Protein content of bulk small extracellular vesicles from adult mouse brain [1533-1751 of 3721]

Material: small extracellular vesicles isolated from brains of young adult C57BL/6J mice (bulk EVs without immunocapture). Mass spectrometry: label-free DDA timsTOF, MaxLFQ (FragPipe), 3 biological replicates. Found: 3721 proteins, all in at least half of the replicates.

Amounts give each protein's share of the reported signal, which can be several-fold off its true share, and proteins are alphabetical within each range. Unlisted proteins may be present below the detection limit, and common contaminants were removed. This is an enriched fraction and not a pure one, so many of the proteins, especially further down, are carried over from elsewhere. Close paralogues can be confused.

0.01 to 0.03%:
- Aars1 Alanine--tRNA ligase, cytoplasmic; annotated in: cytoplasm and nucleus
- Abce1 ATP-binding cassette sub-family E member 1; annotated in: cytoplasm and mitochondrion
- Abcf1 ATP-binding cassette sub-family F member 1; annotated in: cytoplasm and nucleus
- Add1 Alpha-adducin; annotated in: cytoplasm and cytoskeleton
- Adprh ADP-ribosylhydrolase ARH1
- Adsl Adenylosuccinate lyase
- Aig1 Androgen-induced gene 1 protein; annotated in: cell membrane
- Aldh1a1 Aldehyde dehydrogenase 1A1; annotated in: cytoplasm and cytosol
- Aldh2 Aldehyde dehydrogenase, mitochondrial; annotated in: mitochondrion
- Aldh7a1 Alpha-aminoadipic semialdehyde dehydrogenase; annotated in: cytoplasm and cytosol
- Aldh9a1 4-trimethylaminobutyraldehyde dehydrogenase; annotated in: cytoplasm and cytosol
- Ankmy2 Ankyrin repeat and MYND domain-containing protein 2; annotated in: cell projection and cilium
- Apbb1 Amyloid beta precursor protein binding family B member 1; annotated in: cell membrane and cytoplasm
- Aplp2 Amyloid beta precursor like protein 2; annotated in: cell membrane and nucleus
- Aqp1 Aquaporin-1; annotated in: cell membrane
- Arg1 Arginase-1; annotated in: cytoplasm and cytoplasmic granule
- Arhgef12 Rho guanine nucleotide exchange factor 12; annotated in: cytoplasm and membrane
- Arhgef9 Rho guanine nucleotide exchange factor 9; annotated in: cytoplasm and postsynaptic density
- Armc6 Armadillo repeat-containing protein 6
- Armc8 Armadillo repeat-containing protein 8; annotated in: nucleus and cytoplasm
- Ass1 Argininosuccinate synthase; annotated in: cytoplasm and cytosol
- Astn2 Astrotactin-2; annotated in: membrane and perikaryon
- Atp5pd ATP synthase peripheral stalk subunit d, mitochondrial; annotated in: mitochondrion
- Atp8a2 Phospholipid-transporting ATPase IB; annotated in: membrane and Golgi
- Atrn Attractin; annotated in: cell membrane
- B3gat3 Galactosylgalactosylxylosylprotein 3-beta-glucuronosyltransferase 3; annotated in: Golgi
- Bmpr1a Bone morphogenetic protein receptor type-1A; annotated in: cell membrane and cell surface
- Cab39 Calcium-binding protein 39; annotated in: cytoplasm
- Cacng3 Voltage-dependent calcium channel gamma-3 subunit; annotated in: membrane
- Calb1 Calbindin
- Camlg Guided entry of tail-anchored proteins factor CAMLG; annotated in: endoplasmic reticulum
- Ccn3 CCN family member 3; annotated in: secreted and cytoplasm
- Cd180 CD180 antigen; annotated in: cell membrane
- Chgb Secretogranin-1; annotated in: secreted
- Chmp1a Charged multivesicular body protein 1a; annotated in: cytoplasm and endosome membrane
- Chmp3 Charged multivesicular body protein 3; annotated in: cytoplasm and cytosol
- Clcn4 H(+)/Cl(-) exchange transporter 4; annotated in: early endosome membrane and late endosome membrane
- Cltb Clathrin light chain B; annotated in: cytoplasmic vesicle membrane and membrane
- Cnnm4 Metal transporter CNNM4; annotated in: cell membrane
- Copb1 Coatomer subunit beta; annotated in: cytoplasm and Golgi
- Coq7 NADPH-dependent 3-demethoxyubiquinone 3-hydroxylase, mitochondrial; annotated in: mitochondrion
- Cotl1 Coactosin-like protein; annotated in: cytoplasm and cytoskeleton
- Cpne7 Copine-7; annotated in: cytoplasm and nucleus
- Cpne8 Copine-8
- Crhbp Corticotropin-releasing factor-binding protein; annotated in: secreted
- Csnk2a2 Casein kinase II subunit alpha'; annotated in: nucleus and cytoplasm
- Ctnnd1 Catenin delta-1; annotated in: cell junction and adherens junction
- Ctsl Procathepsin L; annotated in: lysosome and apical cell membrane
- Cx3cr1 CX3C chemokine receptor 1; annotated in: cell membrane
- Daam2 Disheveled-associated activator of morphogenesis 2
- Dab2ip Disabled homolog 2-interacting protein; annotated in: cytoplasm and cell membrane
- Ddah2 Putative hydrolase DDAH2; annotated in: cytoplasm and mitochondrion
- Dgkz Diacylglycerol kinase zeta; annotated in: nucleus and cytoplasm
- Dip2b Disco-interacting protein 2 homolog B; annotated in: cell projection and dendrite
- Dlgap3 Disks large-associated protein 3; annotated in: cell membrane and postsynaptic density
- Dnajb4 DnaJ homolog subfamily B member 4; annotated in: cytoplasm and cell membrane
- Dner Delta and Notch-like epidermal growth factor-related receptor; annotated in: cell membrane
- Dync1li1 Cytoplasmic dynein 1 light intermediate chain 1; annotated in: cytoplasm and chromosome
- Eef1g Elongation factor 1-gamma
- Efhd2 EF-hand domain-containing protein D2; annotated in: membrane raft
- Ehd1 EH domain-containing protein 1; annotated in: recycling endosome membrane and early endosome membrane
- Ehd4 EH domain-containing protein 4; annotated in: early endosome membrane and recycling endosome membrane
- Eif2s2 Eukaryotic translation initiation factor 2 subunit 2; annotated in: cytoplasm and cytosol
- Eif3j1 Eukaryotic translation initiation factor 3 subunit J-A; annotated in: cytoplasm
- Elovl4 Very long chain fatty acid elongase 4; annotated in: endoplasmic reticulum
- Emc8 ER membrane protein complex subunit 8; annotated in: endoplasmic reticulum
- Epha7 Ephrin type-A receptor 7; annotated in: cell membrane
- Ephb6 Ephrin type-B receptor 6; annotated in: cell membrane and secreted
- Exoc3 Exocyst complex component 3; annotated in: cytoplasm and perinuclear region
- Faf2 FAS-associated factor 2; annotated in: cytoplasm and lipid droplet
- Fam114a2 Protein FAM114A2
- Fam3c Protein FAM3C; annotated in: secreted and cytoplasmic vesicle
- Fbxo41 F-box only protein 41
- Fhl1 Four and a half LIM domains protein 1; annotated in: cytoplasm and nucleus
- Fmn2 Formin-2; annotated in: cytoplasm and cytoskeleton
- Fundc1 FUN14 domain-containing protein 1; annotated in: mitochondrion
- Gabarapl2 Gamma-aminobutyric acid receptor-associated protein-like 2; annotated in: cytoplasmic vesicle and autophagosome
- Gad2 Glutamate decarboxylase 2; annotated in: cytoplasm and cytosol
- Gba1 Lysosomal acid glucosylceramidase; annotated in: lysosome
- Glipr2 Golgi-associated plant pathogenesis-related protein 1; annotated in: Golgi
- Golt1b Vesicle transport protein GOT1B; annotated in: Golgi
- Gpaa1 GPI-anchor transamidase component GPAA1; annotated in: endoplasmic reticulum
- Gpld1 Phosphatidylinositol-glycan-specific phospholipase D; annotated in: secreted
- Grik2 Glutamate receptor ionotropic, kainate 2; annotated in: cell membrane and postsynaptic cell membrane
- Grin2b Glutamate receptor ionotropic, NMDA 2B; annotated in: cell membrane and postsynaptic cell membrane
- Grm8 Metabotropic glutamate receptor 8; annotated in: cell membrane
- Hdhd2 Haloacid dehalogenase-like hydrolase domain-containing protein 2
- Hexa Beta-hexosaminidase subunit alpha; annotated in: lysosome
- Hnrnpk Heterogeneous nuclear ribonucleoprotein K; annotated in: cytoplasm and nucleus
- Hsd17b4 Peroxisomal multifunctional enzyme type 2; annotated in: peroxisome
- Hspa1b Heat shock 70 kDa protein 1B; annotated in: cytoplasm and cytoskeleton
- Hspa2 Heat shock-related 70 kDa protein 2; annotated in: cytoplasm and cytoskeleton
- Hspd1 60 kDa heat shock protein, mitochondrial; annotated in: mitochondrion
- Inpp1 Inositol polyphosphate 1-phosphatase
- Inpp5a Inositol polyphosphate-5-phosphatase A; annotated in: cell membrane and cell projection
- Iqgap2 Ras GTPase-activating-like protein IQGAP2
- Itga7 Integrin alpha-7; annotated in: membrane
- Itsn1 Intersectin-1; annotated in: endomembrane system and synapse
- Kars1 Lysine--tRNA ligase; annotated in: cytoplasm and cytosol
- Kcnma1 Calcium-activated potassium channel subunit alpha-1; annotated in: cell membrane
- Kif2a Kinesin-like protein KIF2A; annotated in: cytoplasm and cytoskeleton
- Kif5b Kinesin-1 heavy chain; annotated in: cytoplasm and cytoskeleton
- Kif5c Kinesin heavy chain isoform 5C; annotated in: cytoplasm and cytoskeleton
- Krt19 Keratin, type I cytoskeletal 19
- L1cam Neural cell adhesion molecule L1; annotated in: cell membrane and cell projection
- L2hgdh L-2-hydroxyglutarate dehydrogenase, mitochondrial; annotated in: mitochondrion
- Lcp1 Plastin-2; annotated in: cytoplasm and cytoskeleton
- Lmf2 Lipase maturation factor 2; annotated in: endoplasmic reticulum
- Luzp2 Leucine zipper protein 2; annotated in: secreted
- Macroh2a2 Core histone macro-H2A.2; annotated in: nucleus and chromosome
- Madd MAP kinase-activating death domain protein; annotated in: cell membrane and cytoplasm
- Mapk10 Mitogen-activated protein kinase 10; annotated in: cytoplasm and membrane
- Mpp3 MAGUK p55 subfamily member 3; annotated in: apical cell membrane and cell membrane
- Mtmr1 Phosphatidylinositol-3-phosphate phosphatase MTMR1; annotated in: cell membrane and cytoplasm
- Naga Alpha-N-acetylgalactosaminidase; annotated in: lysosome
- Nat14 Probable N-acetyltransferase 14; annotated in: membrane
- Nckap1l Nck-associated protein 1-like; annotated in: membrane and cytoplasm
- Ncln BOS complex subunit NCLN; annotated in: endoplasmic reticulum
- Ndufs2 NADH dehydrogenase [ubiquinone] iron-sulfur protein 2, mitochondrial; annotated in: mitochondrion
- Necap1 Adaptin ear-binding coat-associated protein 1; annotated in: cytoplasmic vesicle and clathrin-coated vesicle membrane
- Nedd8 Ubiquitin-like protein NEDD8; annotated in: nucleus
- Nipal3 NIPA-like protein 3; annotated in: membrane
- Nsfl1c NSFL1 cofactor p47; annotated in: nucleus and Golgi
- Nsg2 Neuronal vesicle trafficking-associated protein 2; annotated in: membrane and Golgi
- Osbpl1a Oxysterol-binding protein-related protein 1; annotated in: late endosome
- Oxr1 Oxidation resistance protein 1; annotated in: mitochondrion and nucleus
- Pafah1b1 Platelet-activating factor acetylhydrolase IB subunit beta; annotated in: cytoplasm and cytoskeleton
- Paics Bifunctional phosphoribosylaminoimidazole carboxylase/phosphoribosylaminoimidazole succinocarboxamide synthetase
- Paqr9 Membrane progesterone receptor epsilon; annotated in: cell membrane
- Pccb Propionyl-CoA carboxylase beta chain, mitochondrial; annotated in: mitochondrion
- Pdgfrb Platelet-derived growth factor receptor beta; annotated in: cell membrane and cytoplasmic vesicle
- Pip4k2c Phosphatidylinositol 5-phosphate 4-kinase type-2 gamma; annotated in: endoplasmic reticulum and cytoplasm
- Pla2g15 Lysosomal phospholipase A and acyltransferase; annotated in: secreted and lysosome
- Plaa Phospholipase A-2-activating protein; annotated in: nucleus and cytoplasm
- Plppr3 Phospholipid phosphatase-related protein type 3; annotated in: membrane
- Podxl2 Podocalyxin-like protein 2; annotated in: membrane
- Ppid Peptidyl-prolyl cis-trans isomerase D; annotated in: cytoplasm and nucleus
- Ppme1 Protein phosphatase methylesterase 1
- Ppp3cb Serine/threonine-protein phosphatase 2B catalytic subunit beta isoform; annotated in: cytoplasm
- Prepl Prolyl endopeptidase-like; annotated in: cytoplasm and cytosol
- Prkag2 5'-AMP-activated protein kinase subunit gamma-2
- Prkar1a cAMP-dependent protein kinase type I-alpha regulatory subunit; annotated in: cell membrane
- Psmc1 26S proteasome regulatory subunit 4; annotated in: cytoplasm and nucleus
- Ptdss1 Phosphatidylserine synthase 1; annotated in: endoplasmic reticulum
- Ptgis Prostacyclin synthase; annotated in: endoplasmic reticulum
- Ptpn11 Tyrosine-protein phosphatase non-receptor type 11; annotated in: cytoplasm
- Ptprf Receptor-type tyrosine-protein phosphatase F; annotated in: membrane
- Pvalb Parvalbumin alpha
- Qsox2 Sulfhydryl oxidase 2; annotated in: membrane
- Rab12 Ras-related protein Rab-12; annotated in: recycling endosome membrane and lysosome
- Rab15 Ras-related protein Rab-15; annotated in: cell membrane
- Rab27b Ras-related protein Rab-27B; annotated in: membrane and late endosome
- Ralb Ras-related protein Ral-B; annotated in: cell membrane and midbody
- Ralgapb Ral GTPase-activating protein subunit beta
- Rap1gap Rap1 GTPase-activating protein 1; annotated in: Golgi
- Rbbp9 Serine hydrolase RBBP9
- Retreg2 Reticulophagy regulator 2; annotated in: endoplasmic reticulum
- Retreg3 Reticulophagy regulator 3; annotated in: endoplasmic reticulum
- Robo1 Roundabout homolog 1; annotated in: cell membrane and cell projection
- Rpl23 Large ribosomal subunit protein uL14; annotated in: cytoplasm
- Rps6ka1 Ribosomal protein S6 kinase alpha-1; annotated in: nucleus and cytoplasm
- Rsu1 Ras suppressor protein 1
- Rtcb RNA-splicing ligase RtcB homolog; annotated in: nucleus and cytoplasm
- Sacm1l Phosphatidylinositol-3-phosphatase SAC1; annotated in: endoplasmic reticulum and Golgi
- Samm50 Sorting and assembly machinery component 50 homolog; annotated in: mitochondrion and cytoplasm
- Sbf1 Myotubularin-related protein 5; annotated in: cytoplasm and perinuclear region
- Sec22b Vesicle-trafficking protein SEC22b; annotated in: endoplasmic reticulum and Golgi
- Sec23a Protein transport protein Sec23A; annotated in: cytoplasmic vesicle and copii-coated vesicle membrane
- Sel1l Protein sel-1 homolog 1; annotated in: endoplasmic reticulum
- Serpini1 Neuroserpin; annotated in: secreted and cytoplasmic vesicle
- Setd7 Histone-lysine N-methyltransferase SETD7; annotated in: nucleus and chromosome
- Sez6 Seizure protein 6; annotated in: cell membrane and cell projection
- Sf3b3 Splicing factor 3B subunit 3; annotated in: nucleus
- Sfxn3 Sideroflexin-3; annotated in: mitochondrion
- Slc22a23 Solute carrier family 22 member 23; annotated in: membrane
- Slc33a1 Acetyl-coenzyme A transporter 1; annotated in: endoplasmic reticulum
- Slc6a4 Sodium-dependent serotonin transporter; annotated in: cell membrane and endomembrane system
- Slit2 Slit homolog 2 protein; annotated in: secreted
- Smap1 Stromal membrane-associated protein 1; annotated in: cell membrane
- Smg1 Serine/threonine-protein kinase SMG1; annotated in: nucleus and cytoplasm
- Spata7 Spermatogenesis-associated protein 7 homolog; annotated in: cytoplasm and cytoskeleton
- Spr Sepiapterin reductase; annotated in: cytoplasm
- Stx16 Syntaxin-16; annotated in: Golgi
- Stx4 Syntaxin-4; annotated in: cell membrane and cell projection
- Stx7 Syntaxin-7; annotated in: early endosome membrane
- Stxbp5 Syntaxin-binding protein 5; annotated in: cytoplasm and cell membrane
- Sult4a1 Sulfotransferase 4A1; annotated in: cytoplasm
- Synj1 Synaptojanin-1; annotated in: cytoplasm and perinuclear region
- Tenm2 Teneurin-2; annotated in: cell membrane and presynaptic cell membrane
- Tln2 Talin-2; annotated in: cytoplasm and cell junction
- Tmed5 Transmembrane emp24 domain-containing protein 5; annotated in: endoplasmic reticulum and Golgi
- Tmem130 Transmembrane protein 130; annotated in: Golgi
- Tmem222 Transmembrane protein 222; annotated in: membrane and cell projection
- Tmem43 Transmembrane protein 43; annotated in: endoplasmic reticulum and nucleus
- Tmem94 Transmembrane protein 94; annotated in: endoplasmic reticulum
- Tomm40 Mitochondrial import receptor subunit TOM40 homolog; annotated in: mitochondrion
- Tpm3 Tropomyosin alpha-3 chain; annotated in: cytoplasm and cytoskeleton
- Trappc4 Trafficking protein particle complex subunit 4; annotated in: postsynaptic cell membrane and Golgi
- Trio Triple functional domain protein; annotated in: cytoplasm and cell projection
- Tsg101 Tumor susceptibility gene 101 protein; annotated in: cytoplasm and early endosome membrane
- Tsn Translin; annotated in: cytoplasm and nucleus
- Ttyh2 Protein tweety homolog 2; annotated in: cell membrane
- Twf1 Twinfilin-1; annotated in: cytoplasm and cytoskeleton
- Ube2o (E3-independent) E2 ubiquitin-conjugating enzyme UBE2O; annotated in: cytoplasm and nucleus
- Ubqln2 Ubiquilin-2; annotated in: cytoplasm and nucleus
- Uchl3 Ubiquitin carboxyl-terminal hydrolase isozyme L3; annotated in: cytoplasm
- Ugt8 2-hydroxyacylsphingosine 1-beta-galactosyltransferase; annotated in: membrane and endoplasmic reticulum
- Uqcrc2 Cytochrome b-c1 complex subunit 2, mitochondrial; annotated in: mitochondrion
- Uqcrq Cytochrome b-c1 complex subunit 8; annotated in: mitochondrion
- Usp12 Ubiquitin carboxyl-terminal hydrolase 12; annotated in: nucleus and cytoplasm
- Vamp4 Vesicle-associated membrane protein 4; annotated in: Golgi
- Vat1 Synaptic vesicle membrane protein VAT-1 homolog; annotated in: cytoplasm and mitochondrion
- Vps51 Vacuolar protein sorting-associated protein 51 homolog; annotated in: Golgi and recycling endosome
- Vwa5a von Willebrand factor A domain-containing protein 5A
- Wdr20 WD repeat-containing protein 20; annotated in: cytoplasm and nucleus
- Wdr37 WD repeat-containing protein 37; annotated in: cytoplasm and nucleus
- Wrn Bifunctional 3'-5' exonuclease/ATP-dependent helicase WRN; annotated in: nucleus and nucleolus
- Yars1 Tyrosine--tRNA ligase, cytoplasmic; annotated in: cytoplasm and nucleus
- Yif1a Protein YIF1A; annotated in: endoplasmic reticulum and Golgi